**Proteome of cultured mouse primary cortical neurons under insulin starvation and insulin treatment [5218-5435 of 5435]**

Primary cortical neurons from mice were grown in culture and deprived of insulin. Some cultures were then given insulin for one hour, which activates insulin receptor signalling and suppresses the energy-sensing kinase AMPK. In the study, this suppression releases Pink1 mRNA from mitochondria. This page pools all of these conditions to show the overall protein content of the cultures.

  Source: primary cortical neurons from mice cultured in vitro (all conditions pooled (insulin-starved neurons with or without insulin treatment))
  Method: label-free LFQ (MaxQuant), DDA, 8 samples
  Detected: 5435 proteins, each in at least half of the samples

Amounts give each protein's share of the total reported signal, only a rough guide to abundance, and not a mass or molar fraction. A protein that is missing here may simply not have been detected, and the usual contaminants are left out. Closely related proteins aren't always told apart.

Heat shock-related 70 kDa protein 2 (Hspa2): 3.7 ppm; N-acetylglucosamine-1-phosphotransferase subunit gamma (Gnptg): 3.7 ppm; Complement component receptor 1-like protein (Cr1l): 3.7 ppm; Sodium-driven chloride bicarbonate exchanger (Slc4a10): 3.7 ppm; Rho guanine nucleotide exchange factor 18 (Arhgef18): 3.7 ppm; Phytanoyl-CoA hydroxylase-interacting protein (Phyhip): 3.7 ppm; Protoheme IX farnesyltransferase, mitochondrial (Cox10): 3.7 ppm; Histone acetyltransferase KAT8 (Kat8): 3.7 ppm; Cytoglobin (Cygb): 3.7 ppm; Phosphatidylinositol 4,5-bisphosphate 3-kinase catalytic subunit beta isoform (Pik3cb): 3.7 ppm; mRNA-capping enzyme (Rngtt): 3.7 ppm; Bifunctional arginine demethylase and lysyl-hydroxylase JMJD6 (Jmjd6): 3.7 ppm; Cytospin-B (Specc1): 3.7 ppm; Mediator of RNA polymerase II transcription subunit 20 (Med20): 3.7 ppm.
PiggyBac transposable element-derived protein 5 (Pgbd5): 3.6 ppm; RNA polymerase II-associated protein 1 (Rpap1): 3.6 ppm; Ubiquitin-associated and SH3 domain-containing protein B (Ubash3b): 3.6 ppm; F-BAR domain only protein 2 (Fcho2): 3.6 ppm; Cytosolic Fe-S cluster assembly factor NUBP1 (Nubp1): 3.6 ppm; SURP and G-patch domain-containing protein 1 (Sugp1): 3.6 ppm; Sorting nexin-8 (Snx8): 3.6 ppm; Protein TASOR (Tasor): 3.6 ppm; Zinc finger protein 592 (Znf592): 3.6 ppm; Carbamoyl-phosphate synthase [ammonia], mitochondrial (Cps1): 3.6 ppm; Volume-regulated anion channel subunit LRRC8C (Lrrc8c): 3.6 ppm; Tight junction protein 2 (Tjp2): 3.6 ppm; Signal transducer and activator of transcription 3 (Stat3): 3.6 ppm; Caldesmon 1 (Cald1): 3.5 ppm.
Beta-glucuronidase (Gusb): 3.5 ppm; Merlin (Nf2): 3.5 ppm; Peptide-N(4)-(N-acetyl-beta-glucosaminyl)asparagine amidase (Ngly1): 3.5 ppm; Estradiol 17-beta-dehydrogenase 11 (Hsd17b11): 3.5 ppm; Peroxisome biogenesis factor 10 (Pex10): 3.5 ppm; Glutamate receptor ionotropic, kainate 2 (Grik2): 3.5 ppm; Divergent protein kinase domain 2A (Dipk2a): 3.5 ppm; GPI ethanolamine phosphate transferase 3, catalytic subunit (Pigo): 3.5 ppm; Histamine N-methyltransferase (Hnmt): 3.5 ppm; Ephrin type-B receptor 1 (Ephb1): 3.5 ppm; MOB kinase activator 2 (Mob2): 3.4 ppm; Lipoyl synthase, mitochondrial (Lias): 3.4 ppm; Protocadherin gamma C4 (Pcdhgc4): 3.4 ppm; E3 ubiquitin-protein ligase RING1 (Ring1): 3.4 ppm.
Protein Daple (Ccdc88c): 3.4 ppm; Ubiquitin carboxyl-terminal hydrolase 12 (Usp12): 3.4 ppm; Clusterin (Clu): 3.4 ppm; Calmegin (Clgn): 3.4 ppm; Ribosomal protein S6 kinase alpha-2 (Rps6ka2): 3.4 ppm; Replication factor C subunit 4 (Rfc4): 3.4 ppm; Serine incorporator 3 (Serinc3): 3.4 ppm; Alpha-N-acetylglucosaminidase (Naglu): 3.4 ppm; Oxysterol-binding protein-related protein 10 (Osbpl10): 3.3 ppm; Major facilitator superfamily domain-containing protein 8 (Mfsd8): 3.3 ppm; Mediator of RNA polymerase II transcription subunit 24 (Med24): 3.3 ppm; Y-box-binding protein 2 (Ybx2): 3.3 ppm; E3 ubiquitin-protein ligase UHRF1 (Uhrf1): 3.3 ppm; Nucleotide exchange factor SIL1 (Sil1): 3.3 ppm.
Unconventional myosin-Ic (Myo1c): 3.3 ppm; Bridge-like lipid transfer protein family member 1 (Bltp1): 3.3 ppm; RNA-binding protein 7 (Rbm7): 3.3 ppm; Cytosolic Fe-S cluster assembly factor NUBP2 (Nubp2): 3.3 ppm; Tubulin-specific chaperone cofactor E-like protein (Tbcel): 3.3 ppm; Integrin beta-8 (Itgb8): 3.3 ppm; Protein bicaudal D homolog 1 (Bicd1): 3.3 ppm; Replication factor C subunit 3 (Rfc3): 3.3 ppm; Cyclin-Y-like protein 1 (Ccnyl1): 3.2 ppm; CMP-N-acetylneuraminate-beta-galactosamide-alpha-2,3-sialyltransferase 1 (St3gal1): 3.2 ppm; Transmembrane protein 47 (Tmem47): 3.2 ppm; Guanylate-binding protein 3 (Gbp3): 3.2 ppm; Mediator of RNA polymerase II transcription subunit 4 (Med4): 3.2 ppm; Activator of basal transcription 1 (Abt1): 3.2 ppm.
Leucine-rich repeat and fibronectin type-III domain-containing protein 5 (Lrfn5): 3.2 ppm; Protein yippee-like 5 (Ypel5): 3.2 ppm; Family with sequence similarity 171, member A1 (Fam171a1): 3.2 ppm; Intermembrane lipid transfer protein VPS13C (Vps13c): 3.2 ppm; Motile sperm domain-containing protein 1 (Mospd1): 3.1 ppm; UDP-N-acetylhexosamine pyrophosphorylase-like protein 1 (Uap1l1): 3.1 ppm; Synaptotagmin-6 (Syt6/Syt9/Syt10): 3.1 ppm; Translation machinery-associated protein 16 (Tma16): 3.1 ppm; Ras-related GTP-binding protein D (Rragd): 3.1 ppm; Golgin subfamily A member 1 (Golga1): 3.1 ppm; Semaphorin-4B (Sema4b): 3.1 ppm; PAN2-PAN3 deadenylation complex catalytic subunit Pan2 (Pan2): 3 ppm; 1,4-alpha-glucan-branching enzyme (Gbe1): 3 ppm; Probable proline--tRNA ligase, mitochondrial (Pars2): 3 ppm.
SLIT and NTRK-like protein 4 (Slitrk4): 3 ppm; Mediator of RNA polymerase II transcription subunit 18 (Med18): 3 ppm; Kazrin (Kazn): 3 ppm; 2-oxoglutarate and iron-dependent oxygenase domain-containing protein 3 (Ogfod3): 3 ppm; Zinc finger SWIM domain-containing protein 8 (Zswim8): 3 ppm; Kynurenine--oxoglutarate transaminase 3 (Kyat3): 3 ppm; Zinc finger protein 644 (Zfp644): 3 ppm; Protein fem-1 homolog B (Fem1b): 3 ppm; UDP-glucuronic acid decarboxylase 1 (Uxs1): 2.9 ppm; BTB/POZ domain-containing protein KCTD3 (Kctd3): 2.9 ppm; Integrin alpha-3 (Itga3): 2.9 ppm; Rho guanine nucleotide exchange factor 10-like protein (Arhgef10l): 2.9 ppm; ATP-dependent DNA helicase DDX31 (Ddx31): 2.9 ppm; Tyrosyl-DNA phosphodiesterase 1 (Tdp1): 2.9 ppm.
Homer protein homolog 3 (Homer3): 2.9 ppm; Retinal guanylyl cyclase 1 (Gucy2e): 2.9 ppm; Cytochrome P450 20A1 (Cyp20a1): 2.9 ppm; Interferon-induced helicase C domain-containing protein 1 (Ifih1): 2.9 ppm; Pre-mRNA-splicing factor CWC25 homolog (Cwc25): 2.8 ppm; DISP complex protein LRCH3 (Lrch3): 2.8 ppm; DENN domain-containing protein 1A (Dennd1a): 2.8 ppm; TBC1 domain family member 7 (Tbc1d7): 2.8 ppm; Rab9 effector protein with kelch motifs (Rabepk): 2.8 ppm; COUP transcription factor 2 (Nr2f2): 2.8 ppm; MORF4 family-associated protein 1 (Mrfap1): 2.8 ppm; NCK-interacting protein with SH3 domain (Nckipsd): 2.8 ppm; Caspase-7 (Casp7): 2.8 ppm; DNA/RNA-binding protein KIN17 (Kin): 2.8 ppm.
Suppressor of IKBKE 1 (Sike1): 2.7 ppm; Uncharacterized protein C6orf47 homolog (D17h6s53e): 2.7 ppm; Pre-mRNA-processing factor 39 (Prpf39): 2.7 ppm; Calcium-dependent secretion activator 2 (Cadps2): 2.7 ppm; TAF6-like RNA polymerase II p300/CBP-associated factor-associated factor 65 kDa subunit 6L (Taf6l): 2.7 ppm; GTP-binding protein 8 (Gtpbp8): 2.7 ppm; Probable ATP-dependent RNA helicase DDX28 (Ddx28): 2.7 ppm; [F-actin]-monooxygenase MICAL1 (Mical1): 2.7 ppm; U5 small nuclear ribonucleoprotein TSSC4 (Tssc4): 2.7 ppm; Protein FAM193A (Fam193a): 2.7 ppm; Transforming acidic coiled-coil-containing protein 1 (Tacc1): 2.7 ppm; Induced myeloid leukemia cell differentiation protein Mcl-1 homolog (Mcl1): 2.7 ppm; R3H domain containing 1 (R3hdm1): 2.6 ppm; General transcription factor IIE subunit 1 (Gtf2e1): 2.6 ppm.
tRNA (guanine(26)-N(2))-dimethyltransferase (Trmt1): 2.6 ppm; Hormone-sensitive lipase (Lipe): 2.6 ppm; Vacuolar protein sorting-associated protein 26C (Vps26c): 2.6 ppm; Pseudouridylate synthase RPUSD4, mitochondrial (Rpusd4): 2.6 ppm; Interferon-induced protein with tetratricopeptide repeats 3 (Ifit3): 2.6 ppm; DENN domain-containing protein 11 (Dennd11): 2.6 ppm; Kynurenine--oxoglutarate transaminase 1 (Kyat1): 2.6 ppm; Ketimine reductase mu-crystallin (Crym): 2.6 ppm; Ankyrin repeat and IBR domain-containing protein 1 (Ankib1): 2.6 ppm; CUE domain-containing protein 1 (Cuedc1/Dedd): 2.5 ppm; Mth938 domain-containing protein (Aamdc): 2.5 ppm; E3 ubiquitin-protein ligase Praja-1 (Pja1): 2.5 ppm; StAR-related lipid transfer protein 3 (Stard3): 2.5 ppm; Neuroendocrine convertase 1 (Pcsk1): 2.5 ppm.
Sin3 histone deacetylase corepressor complex component SDS3 (Suds3): 2.5 ppm; Ras GTPase-activating protein 2 (Rasa2): 2.4 ppm; Cyclin-dependent kinase 5 activator 1 (Cdk5r1): 2.4 ppm; Ras-specific guanine nucleotide-releasing factor RalGPS2 (Ralgps2): 2.4 ppm; von Willebrand factor A domain-containing protein 5A (Vwa5a): 2.4 ppm; Intracellular hyaluronan-binding protein 4 (Habp4): 2.4 ppm; Flt3-interacting zinc finger protein 1 (Fiz1): 2.4 ppm; Interferon inducible GTPase 1C (Iigp1c): 2.4 ppm; Bridge-like lipid transfer protein family member 3B (Bltp3b): 2.4 ppm; Cadherin-6 (Cdh6): 2.4 ppm; E3 ubiquitin-protein ligase TRIM21 (Trim21): 2.4 ppm; Alpha-parvin (Parva/Parvb): 2.4 ppm; DDB1- and CUL4-associated factor 8 (Dcaf8): 2.4 ppm; Muskelin (Mkln1): 2.4 ppm.
Forkhead box protein P1 (Foxp1): 2.3 ppm; Ubiquitin carboxyl-terminal hydrolase 8 (Usp8): 2.3 ppm; Protein shisa-9 (Shisa9): 2.3 ppm; Chondroitin sulfate proteoglycan 4 (Cspg4): 2.3 ppm; Annexin A4 (Anxa4): 2.3 ppm; Galectin-3-binding protein (Lgals3bp): 2.3 ppm; Acyl-CoA dehydrogenase family member 11 (Acad11): 2.3 ppm; Arginine/serine-rich coiled-coil protein 2 (Rsrc2): 2.3 ppm; Protein Hook homolog 2 (Hook2): 2.2 ppm; TATA element modulatory factor (Tmf1): 2.2 ppm; Cytohesin-3 (Cyth3): 2.2 ppm; XK-related protein 7 (Xkr7): 2.2 ppm; E3 ubiquitin-protein ligase RNF123 (Rnf123): 2.1 ppm; Neutral amino acid transporter 9 (Slc38a9): 2.1 ppm.
Protein PML (Pml): 2.1 ppm; E3 ubiquitin-protein ligase ARIH2 (Arih2): 2.1 ppm; CLK4-associating serine/arginine rich protein (Clasrp): 2.1 ppm; Rab GTPase-binding effector protein 2 (Rabep2): 2.1 ppm; Ceramide glucosyltransferase (Ugcg): 2.1 ppm; Galactocerebrosidase (Galc): 2.1 ppm; Galectin-9 (Lgals9): 2 ppm; Islet cell autoantigen 1-like protein (Ica1l): 2 ppm; Tenascin-R (Tnr): 2 ppm; Neuralized-like protein 4 (Neurl4): 2 ppm; Sterile alpha motif domain-containing protein 9-like (Samd9l): 2 ppm; Serine/threonine-protein phosphatase 2A 55 kDa regulatory subunit B gamma isoform (Ppp2r2c): 2 ppm; Arginine-glutamic acid dipeptide repeats protein (Rere): 2 ppm; Centrosomal protein of 170 kDa protein B (Cep170b): 2 ppm.
4'-phosphopantetheine phosphatase (Pank4): 1.9 ppm; Beta-galactoside alpha-2,6-sialyltransferase 2 (St6gal2): 1.9 ppm; Extended synaptotagmin-1 (Esyt1): 1.9 ppm; Dehydrogenase/reductase SDR family member 7 (Dhrs7): 1.9 ppm; Chromobox protein homolog 6 (Cbx6): 1.9 ppm; Fanconi anemia core complex-associated protein 100 (Faap100): 1.9 ppm; Zinc finger protein 318 (Znf318): 1.9 ppm; Sorting nexin-11 (Snx11): 1.8 ppm; Pleckstrin homology domain-containing family O member 1 (Plekho1): 1.8 ppm; WW domain-containing adapter protein with coiled-coil (Wac): 1.8 ppm; Potassium voltage-gated channel subfamily A member 1 (Kcna1/Kcna2/Kcna3/…): 1.8 ppm; Adenosine deaminase (Ada): 1.8 ppm; GRB2-associated and regulator of MAPK protein (Garem1): 1.7 ppm; DNA-binding protein SATB1 (Satb1): 1.7 ppm.
Rho guanine nucleotide exchange factor 17 (Arhgef17): 1.7 ppm; Exportin-6 (Xpo6): 1.7 ppm; Sodium- and chloride-dependent creatine transporter 1 (Slc6a8): 1.7 ppm; Jouberin (Ahi1): 1.7 ppm; Transmembrane protein 41A (Tmem41a): 1.7 ppm; CXXC-type zinc finger protein 1 (Cxxc1): 1.7 ppm; Lysine-specific demethylase 5C (Kdm5c): 1.7 ppm; Citramalyl-CoA lyase, mitochondrial (Clybl): 1.7 ppm; Cyclin-T1 (Ccnt1): 1.6 ppm; Cholesin (Chlsn): 1.6 ppm; Protein Hook homolog 1 (Hook1): 1.6 ppm; Tyrosine-protein kinase JAK2 (Jak2): 1.5 ppm; DNA-directed RNA polymerase, mitochondrial (Polrmt): 1.5 ppm; Integrator complex subunit 2 (Ints2): 1.5 ppm.
Importin-13 (Ipo13): 1.3 ppm; Exostosin-1 (Ext1): 1.3 ppm; V-type proton ATPase 116 kDa subunit a 2 (Atp6v0a2): 1.3 ppm; Trimethylguanosine synthase (Tgs1): 1.3 ppm; Zinc finger protein with KRAB and SCAN domains 1 (Zkscan1): 1.2 ppm; Lysine-specific demethylase 5A (Kdm5a): 1.2 ppm; Phenylalanine--tRNA ligase, mitochondrial (Fars2): 1 ppm; GTP-binding protein (Ifi47): 0.82 ppm.